# Bleomycin-induced senescence versus vehicle in immortalized marmoset testicular peritubular cells

Immortalized testicular peritubular (myoid) cells from the common marmoset were used as a cell model of testicular aging. Bleomycin is a DNA-damaging glycopeptide antibiotic that causes strand breaks and, at sublethal doses, pushes cells into senescence, a lasting arrest of the cell cycle. The cells were exposed to 25 µg/ml bleomycin or DMSO vehicle for 24 h and then cultured for 10 days in normal medium before whole-cell proteomes were compared.

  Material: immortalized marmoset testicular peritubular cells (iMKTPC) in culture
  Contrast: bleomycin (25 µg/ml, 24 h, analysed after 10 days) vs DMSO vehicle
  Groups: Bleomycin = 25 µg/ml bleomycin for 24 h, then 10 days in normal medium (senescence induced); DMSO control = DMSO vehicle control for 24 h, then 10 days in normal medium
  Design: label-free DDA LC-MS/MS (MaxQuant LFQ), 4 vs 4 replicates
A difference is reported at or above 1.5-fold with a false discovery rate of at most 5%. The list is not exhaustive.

Of 1986 proteins tested, 149 were higher and 102 lower in “Bleomycin” than in “DMSO control”.

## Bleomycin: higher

| Gene name | Protein name | Fold change | Same direction in |
| --- | --- | --- | --- |
| SOD2 | Superoxide dismutase [Mn], mitochondrial | 4.7× | 4/4 |
| NCEH1 | Neutral cholesterol ester hydrolase 1 | 4.2× | 4/4 |
| ACTA2 | Actin alpha 2, smooth muscle | 3.7× | 4/4 |
| CSRP1 | Cysteine and glycine-rich protein 1 isoform 1 | 3.4× | 4/4 |
| COL8A1 | Collagen alpha-1(VIII) chain | 3.2× | 4/4 |
| GLB1 | Beta-galactosidase | 3× | 4/4 |
| DPP7 | Dipeptidyl peptidase 7 | 2.9× | 4/4 |
| FUCA1 | Alpha-L-fucosidase | 2.9× | 4/4 |
| MYH10 | Uncharacterized protein | 2.9× | 4/4 |
| OPTN | Optineurin | 2.8× | 4/4 |
| FHL3 | Four and a half LIM domains protein 3 isoform 1 | 2.8× | 2/2 |
| FTL | Ferritin | 2.8× | 4/4 |
| F6RFH0 | Uncharacterized protein | 2.8× | 4/4 |
| PNPO | Pyridoxal 5-phosphate synthase | 2.8× | 3/3 |
| PGM5 | Uncharacterized protein | 2.7× | 4/4 |
| PRCP | Uncharacterized protein | 2.6× | 4/4 |
| TPP1 | Tripeptidyl aminopeptidase | 2.6× | 4/4 |
| CNN1 | Calponin | 2.6× | 4/4 |
| TPM2 | Tropomyosin beta chain isoform 1 | 2.6× | 4/4 |
| A0A2R8ND35 | Chondroitinsulfatase | 2.5× | 4/4 |
| PALLD | Palladin, cytoskeletal associated protein | 2.5× | 4/4 |
| IVD | Butyryl-CoA dehydrogenase | 2.5× | 4/4 |
| FHL2 | Uncharacterized protein | 2.5× | 4/4 |
| HEXB | Beta-hexosaminidase | 2.5× | 4/4 |
| STOM | Stomatin | 2.4× | 4/4 |
| CALD1 | Uncharacterized protein | 2.4× | 4/4 |
| A0A2R8M559 | Uncharacterized protein | 2.4× | 4/4 |
| TPM1 | Tropomyosin alpha-1 chain isoform 4 | 2.4× | 4/4 |
| CAV2 | Caveolin-2 | 2.3× | 3/3 |
| PDLIM3 | PDZ and LIM domain 3 | 2.3× | 4/4 |
| GUSB | Glucuronidase beta | 2.3× | 4/4 |
| DPYSL3 | Dihydropyrimidinase like 3 | 2.2× | 4/4 |
| PURB | Uncharacterized protein | 2.2× | 3/3 |
| SPR | Sepiapterin reductase | 2.2× | 4/4 |
| AGA | Uncharacterized protein | 2.2× | 4/4 |
| ASS1 | Argininosuccinate synthase | 2.2× | 4/4 |
| CTSD | Cathepsin D | 2.1× | 4/4 |
| SYNPO2 | PDZ domain-containing protein | 2.1× | 4/4 |
| CARKD | ATP-dependent (S)-NAD(P)H-hydrate dehydratase | 2.1× | 4/4 |
| NPC2 | Epididymal secretory protein E1 | 2.1× | 4/4 |
| RCN2 | Reticulocalbin-2 isoform a | 2.1× | 4/4 |
| CKB | Creatine kinase | 2.1× | 4/4 |
| HEXA | Beta-hexosaminidase | 2.1× | 4/4 |
| A0A2R8P5E7 | Glutathione peroxidase 1 | 2.1× | 4/4 |
| GYG1 | Uncharacterized protein | 2.1× | 4/4 |
| PLBD2 | Phospholipase B-like | 2.1× | 4/4 |
| HSPA2 | Heat shock-related 70 kDa protein 2 | 2× | 4/4 |
| RAB5B | Ras-related protein Rab-5B isoform 1 | 2× | 3/3 |
| EFEMP1 | EGF containing fibulin extracellular matrix protein 1 | 2× | 4/4 |
| ALAD | Delta-aminolevulinic acid dehydratase | 2× | 4/4 |
| PCBD1 | 4a-hydroxytetrahydrobiopterin dehydratase | 2× | 4/4 |
| PDLIM4 | PDZ and LIM domain 4 | 1.9× | 4/4 |
| A0A5F4WCD6 | Uncharacterized protein | 1.9× | 4/4 |
| A0A5F4W9K1 | Prosaposin | 1.9× | 4/4 |
| ITGB3 | Integrin beta | 1.9× | 4/4 |
| ARIH1 | RBR-type E3 ubiquitin transferase | 1.9× | 2/2 |
| YWHAG | 14-3-3 protein gamma | 1.9× | 4/4 |
| BAX | Apoptosis regulator BAX isoform alpha | 1.9× | 4/4 |
| CES1 | Carboxylic ester hydrolase | 1.9× | 4/4 |
| TGFB1I1 | Transforming growth factor beta-1-induced transcript 1 protein | 1.9× | 4/4 |
| GLRX | Glutaredoxin | 1.9× | 4/4 |
| ASAH1 | Uncharacterized protein | 1.9× | 4/4 |
| MYO1D | Unconventional myosin-Id | 1.9× | 4/4 |
| RNPEP | Leuk-A4-hydro_C domain-containing protein | 1.9× | 4/4 |
| TAGLN | Transgelin | 1.9× | 4/4 |
| STIM1 | Stromal interaction molecule 1 | 1.8× | 4/4 |
| CYGB | Cytoglobin | 1.8× | 4/4 |
| PTGR1 | 15-oxoprostaglandin 13-reductase | 1.8× | 4/4 |
| ISOC2 | Isochorismatase domain-containing protein | 1.8× | 4/4 |
| SH3BGRL | SH3 domain-binding glutamic acid-rich-like protein | 1.8× | 4/4 |
| HSD17B14 | Hydroxysteroid 17-beta dehydrogenase 14 | 1.8× | 4/4 |
| GIPC1 | PDZ domain-containing protein GIPC1 isoform 1 | 1.8× | 2/2 |
| AMACR | Alpha-methylacyl-CoA racemase | 1.8× | 4/4 |
| FLNA | Filamin A | 1.8× | 4/4 |
| PPIC | Peptidyl-prolyl cis-trans isomerase | 1.8× | 4/4 |
| LACTB2 | Beta-lactamase-like protein 2 | 1.8× | 4/4 |
| NEXN | Nexilin F-actin binding protein | 1.8× | 4/4 |
| LMOD1 | Leiomodin 1 | 1.8× | 4/4 |
| CNN3 | Calponin | 1.8× | 4/4 |
| GNS | N-acetylglucosamine-6-sulfatase | 1.8× | 4/4 |
| S100A10 | Calpactin I light chain | 1.7× | 4/4 |
| TFG | Protein TFG isoform 1 | 1.7× | 3/3 |
| MYDGF | Uncharacterized protein | 1.7× | 4/4 |
| FILIP1L | Filamin A interacting protein 1 like | 1.7× | 4/4 |
| FKBP1A | Peptidylprolyl isomerase | 1.7× | 4/4 |
| IKBIP | Inhibitor of nuclear factor kappa-B kinase-interacting protein isoform 1 | 1.7× | 4/4 |
| VDAC2 | Outer mitochondrial membrane protein porin 2 | 1.7× | 4/4 |
| TUBB2A | Tubulin beta chain | 1.7× | 4/4 |
| TPM4 | Tropomyosin 4 | 1.7× | 4/4 |
| PDLIM7 | Uncharacterized protein | 1.7× | 4/4 |
| CRABP2 | Cellular retinoic acid-binding protein 2 | 1.7× | 4/4 |
| ECHS1 | Enoyl-CoA hydratase, short chain 1 | 1.7× | 4/4 |
| NANS | N-acetylneuraminate synthase | 1.7× | 4/4 |
| GAA | Glucosidase alpha, acid | 1.7× | 4/4 |
| EML2 | EMAP like 2 | 1.7× | 4/4 |
| CPT2 | Carnitine O-palmitoyltransferase 2, mitochondrial | 1.7× | 4/4 |
| ACTN1 | Actinin alpha 1 | 1.7× | 4/4 |
| HSPB1 | Heat shock 27 kDa protein | 1.7× | 4/4 |
| CTSB | Cathepsin B | 1.7× | 4/4 |
| A0A2R8MFI6 | Calponin | 1.7× | 4/4 |
| TXNDC17 | Thioredoxin domain-containing protein 17 | 1.7× | 4/4 |
| PLD3 | Phospholipase D family member 3 | 1.6× | 4/4 |
| ATP5MG | ATP synthase subunit | 1.6× | 4/4 |
| HSPA4L | Heat shock protein family A (Hsp70) member 4 like | 1.6× | 4/4 |
| PRUNE | Protein prune homolog | 1.6× | 4/4 |
| TPI1 | Triosephosphate isomerase | 1.6× | 4/4 |
| FBLIM1 | Filamin binding LIM protein 1 | 1.6× | 4/4 |
| LOC100409006 | Actin gamma 1 | 1.6× | 4/4 |
| PEBP1 | Phosphatidylethanolamine-binding protein 1 preproprotein | 1.6× | 4/4 |
| SVIL | Supervillin | 1.6× | 4/4 |
| CTSZ | Cathepsin X | 1.6× | 4/4 |
| NPC1 | NPC intracellular cholesterol transporter 1 | 1.6× | 4/4 |
| MAP1A | Microtubule associated protein 1A | 1.6× | 4/4 |
| SCAMP3 | Secretory carrier-associated membrane protein | 1.6× | 4/4 |
| DCTN6 | Dynactin subunit 6 | 1.6× | 3/3 |
| MYO6 | Unconventional myosin-6 | 1.6× | 4/4 |
| ENAH | ENAH actin regulator | 1.6× | 4/4 |
| NPTN | Neuroplastin isoform a | 1.6× | 4/4 |
| SFXN3 | Sidoreflexin | 1.6× | 4/4 |
| CMAS | CMP-N-acetylneuraminic acid synthase | 1.6× | 4/4 |
| PAWR | PRKC apoptosis WT1 regulator protein | 1.6× | 4/4 |
| ERP29 | Endoplasmic reticulum resident protein 29 | 1.6× | 4/4 |
| NENF | Neudesin | 1.6× | 4/4 |
| FSTL1 | Follistatin-like protein 1 | 1.6× | 4/4 |
| SLC25A4 | ADP/ATP translocase | 1.6× | 4/4 |
| CMPK1 | UMP-CMP kinase | 1.6× | 4/4 |
| AK1 | Adenylate kinase isoenzyme 1 | 1.6× | 4/4 |
| GDI1 | Rab GDP dissociation inhibitor | 1.6× | 4/4 |
| PGK1 | Phosphoglycerate kinase | 1.6× | 4/4 |
| BPGM | Phosphoglycerate mutase | 1.6× | 4/4 |
| PDLIM5 | PDZ and LIM domain 5 | 1.6× | 4/4 |
| ALDH4A1 | Multifunctional fusion protein | 1.5× | 4/4 |
| PARK7 | Maillard deglycase | 1.5× | 4/4 |
| ATP6V0A1 | V-type proton ATPase subunit a | 1.5× | 4/4 |
| CSRP2 | Cysteine and glycine-rich protein 2 | 1.5× | 4/4 |
| MRPS36 | 28S ribosomal protein S36, mitochondrial | 1.5× | 2/2 |
| MXRA7 | Uncharacterized protein | 1.5× | 4/4 |
| GBA | Glucosylceramidase | 1.5× | 4/4 |
| PRAF2 | PRA1 family protein | 1.5× | 4/4 |
| GMPR | GMP reductase | 1.5× | 4/4 |
| MYL9 | Myosin regulatory light polypeptide 9 isoform a | 1.5× | 4/4 |
| F7ECV5 | C2 domain-containing protein | 1.5× | 4/4 |
| SCARB2 | Lysosome membrane protein 2 isoform 1 | 1.5× | 4/4 |
| TAX1BP3 | Tax1-binding protein 3 | 1.5× | 4/4 |
| STK38 | Serine/threonine-protein kinase 38 | 1.5× | 4/4 |
| GALM | Aldose 1-epimerase | 1.5× | 4/4 |
| NAXE | NAD(P)H-hydrate epimerase | 1.5× | 4/4 |
| MYLK | Myosin light chain kinase, smooth muscle | 1.5× | 4/4 |
| CPT1A | Carnitine O-palmitoyltransferase | 1.5× | 4/4 |

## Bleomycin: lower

| Symbol | Description | Fold change | Same direction in |
| --- | --- | --- | --- |
| THBS2 | Thrombospondin 2 | 4.2× | 4/4 |
| CALB2 | Calretinin | 4.2× | 4/4 |
| STMN1 | Stathmin | 3.9× | 4/4 |
| APLP2 | Uncharacterized protein | 3.8× | 3/3 |
| S100A4 | Protein S100 | 3.4× | 4/4 |
| TMEM59 | Transmembrane protein 59 | 3.3× | 3/3 |
| DDR2 | Receptor protein-tyrosine kinase | 3.1× | 4/4 |
| IGFBP3 | Insulin-like growth factor-binding protein 3 | 3.1× | 4/4 |
| CGNL1 | Cingulin like 1 | 3.1× | 4/4 |
| ASPH | Aspartate beta-hydroxylase | 2.8× | 4/4 |
| THBS1 | Uncharacterized protein | 2.6× | 4/4 |
| NES | IF rod domain-containing protein | 2.6× | 4/4 |
| TGFBR2 | Serine/threonine-protein kinase receptor | 2.6× | 3/3 |
| ALDH1A3 | Aldehyde dehydrogenase 1 family member A3 | 2.5× | 4/4 |
| SERPINE1 | SERPIN domain-containing protein | 2.5× | 4/4 |
| CCN2 | Cellular communication network factor 2 | 2.5× | 4/4 |
| LOC100414342 | Histone H2A | 2.3× | 4/4 |
| EGFR | Receptor protein-tyrosine kinase | 2.2× | 3/3 |
| PAM | Uncharacterized protein | 2.2× | 4/4 |
| LRP1 | LDL receptor related protein 1 | 2.2× | 4/4 |
| VAC14 | Protein VAC14 homolog | 2.1× | 4/4 |
| ACP1 | Low molecular weight cytosolic acid phosphatase | 2.1× | 4/4 |
| HMOX1 | Heme oxygenase | 2.1× | 4/4 |
| VASN | Vasorin | 2× | 4/4 |
| GLG1 | Golgi apparatus protein 1 | 2× | 4/4 |
| SDCBP | Syntenin-1 isoform 1 | 2× | 4/4 |
| RBP4 | Apolipoprotein D | 2× | 4/4 |
| APP | Amyloid-beta A4 protein | 2× | 4/4 |
| FAM126A | Hyccin | 2× | 3/3 |
| HTRA1 | HtrA serine peptidase 1 | 2× | 3/3 |
| HIST1H2BF | Histone H2B | 1.9× | 4/4 |
| MTHFD1 | C-1-tetrahydrofolate synthase, cytoplasmic | 1.9× | 4/4 |
| RCC2 | Uncharacterized protein | 1.9× | 3/3 |
| RB1 | Integral membrane protein 2 | 1.9× | 4/4 |
| SERINC3 | Serine incorporator 3 | 1.9× | 2/2 |
| NPM1 | Nucleophosmin isoform 3 | 1.9× | 4/4 |
| CCN1 | Cellular communication network factor 1 | 1.8× | 4/4 |
| PHGDH | D-3-phosphoglycerate dehydrogenase | 1.8× | 4/4 |
| PCOLCE | Uncharacterized protein | 1.8× | 3/3 |
| CAD | Aspartate carbamoyltransferase | 1.8× | 4/4 |
| SPARC | Osteonectin | 1.8× | 4/4 |
| SPTLC1 | Serine palmitoyltransferase long chain base subunit 1 | 1.8× | 4/4 |
| SF3A1 | Splicing factor 3A subunit 1 isoform 1 | 1.8× | 4/4 |
| HMGB1 | High mobility group protein B1 | 1.8× | 4/4 |
| NOTCH2 | Uncharacterized protein | 1.8× | 3/3 |
| SUPT16H | FACT complex subunit | 1.7× | 3/3 |
| SQSTM1 | Uncharacterized protein | 1.7× | 4/4 |
| SEMA3C | Semaphorin-3C | 1.7× | 4/4 |
| SNRPB | Small nuclear ribonucleoprotein-associated protein | 1.7× | 4/4 |
| MXRA8 | Matrix remodeling-associated protein 8 | 1.7× | 4/4 |
| IMPDH2 | Inosine-5-monophosphate dehydrogenase | 1.7× | 4/4 |
| NCAM1 | Neural cell adhesion molecule 1 | 1.7× | 4/4 |
| ADAM9 | ADAM metallopeptidase domain 9 | 1.7× | 4/4 |
| RFTN1 | Raftlin, lipid raft linker 1 | 1.7× | 3/3 |
| NPR3 | ANF_receptor domain-containing protein | 1.7× | 4/4 |
| GABARAP | GABA type A receptor-associated protein | 1.7× | 3/3 |
| MAP2 | Microtubule-associated protein | 1.7× | 4/4 |
| A0A2R8MUG3 | Importin subunit alpha | 1.7× | 2/2 |
| SSRP1 | FACT complex subunit SSRP1 | 1.7× | 4/4 |
| LOC103794477 | 60S ribosomal protein L28 | 1.7× | 4/4 |
| SRSF7 | Serine/arginine-rich splicing factor 7 isoform 2 | 1.7× | 4/4 |
| RPL9 | 60S ribosomal protein L9 | 1.7× | 4/4 |
| PA2G4 | Proliferation-associated protein 2G4 | 1.7× | 4/4 |
| CRIM1 | Cysteine rich transmembrane BMP regulator 1 | 1.7× | 4/4 |
| LMNB1 | Lamin-B1 isoform 1 | 1.6× | 4/4 |
| EFHD2 | EF-hand domain family member D2 | 1.6× | 4/4 |
| SLC7A5 | Solute carrier family 7 member 5 | 1.6× | 3/3 |
| ACIN1 | Apoptotic chromatin condensation inducer 1 | 1.6× | 3/3 |
| CD9 | Uncharacterized protein | 1.6× | 3/3 |
| FLYWCH2 | FLYWCH family member 2 | 1.6× | 2/2 |
| SNRPA | U1 small nuclear ribonucleoprotein A | 1.6× | 4/4 |
| EPS15 | Uncharacterized protein | 1.6× | 4/4 |
| TMPO | Thymopoietin isoform beta | 1.6× | 4/4 |
| TMCO1 | Calcium load-activated calcium channel | 1.6× | 2/2 |
| DEK | DEK proto-oncogene | 1.6× | 4/4 |
| PSIP1 | PC4 and SFRS1-interacting protein isoform 2 | 1.6× | 4/4 |
| NUDC | Nuclear distribution protein C homolog | 1.6× | 4/4 |
| RPS20 | 40S ribosomal protein S20 | 1.6× | 4/4 |
| GDA | Guanine deaminase | 1.6× | 4/4 |
| SMU1 | SMU1 DNA replication regulator and spliceosomal factor | 1.6× | 3/3 |
| SERPINE2 | Serpin family E member 2 | 1.6× | 4/4 |
| FTO | Alpha-ketoglutarate-dependent dioxygenase FTO | 1.6× | 2/2 |
| SERBP1 | HABP4_PAI-RBP1 domain-containing protein | 1.6× | 4/4 |
| COL1A1 | Collagen alpha-1(I) chain preproprotein | 1.6× | 4/4 |
| LOC100413207 | Histone H3 | 1.6× | 4/4 |
| TCEA1 | Transcription elongation factor A protein 1 isoform 1 | 1.6× | 4/4 |
| MAT2A | S-adenosylmethionine synthase | 1.6× | 4/4 |
| IGF2R | Insulin like growth factor 2 receptor | 1.6× | 4/4 |
| PYCR1 | Pyrroline-5-carboxylate reductase | 1.6× | 4/4 |
| RPS7 | 40S ribosomal protein S7 | 1.6× | 4/4 |
| GOLIM4 | Golgi integral membrane protein 4 | 1.6× | 4/4 |
| PYHIN1 | Pyrin and HIN domain family member 1 | 1.6× | 3/3 |
| HPRT1 | Hypoxanthine phosphoribosyltransferase | 1.5× | 4/4 |
| F7H4W0 | VWFA domain-containing protein | 1.5× | 4/4 |
| SF3B2 | Splicing factor 3B subunit 2 | 1.5× | 4/4 |
| GABARAPL2 | GABA type A receptor associated protein like 2 | 1.5× | 3/3 |
| RPL35A | 60S ribosomal protein L35a | 1.5× | 4/4 |
| SNRPF | Sm protein F | 1.5× | 4/4 |
| SPATS2L | Uncharacterized protein | 1.5× | 4/4 |
| FAM3C | Protein FAM3C | 1.5× | 4/4 |
| EIF4B | Eukaryotic translation initiation factor 4B | 1.5× | 4/4 |
| BZW2 | Basic leucine zipper and W2 domain-containing protein 2 | 1.5× | 4/4 |

Lysosomal hydrolases rise with bleomycin, including beta-galactosidase (GLB1, the enzyme behind the classic senescence stain), alpha-L-fucosidase, beta-hexosaminidase B and TPP1, as do mitochondrial superoxide dismutase (SOD2) and ferritin. Smooth muscle contractile proteins (ACTA2, CNN1, TPM1, TPM2, CALD1) are also higher. Stathmin and histone H2A fall, which fits reduced proliferation.